TG O-16:0_18:0_18:1

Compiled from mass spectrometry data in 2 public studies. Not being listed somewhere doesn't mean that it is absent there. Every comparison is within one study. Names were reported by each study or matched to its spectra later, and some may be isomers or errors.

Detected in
  testis (Mus musculus) — 1 study
  blood plasma (Rattus norvegicus) — 1 study

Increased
  after meal vs before meal, control low-fat diet, in blood plasma of rats fed a low-fat control diet: 2-fold (n=10)

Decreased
  high-fat diet vs low-fat control diet, after meal, in blood plasma of rats fed a high-fat diet vs blood plasma of rats fed a low-fat control diet: 2.1-fold (n=10)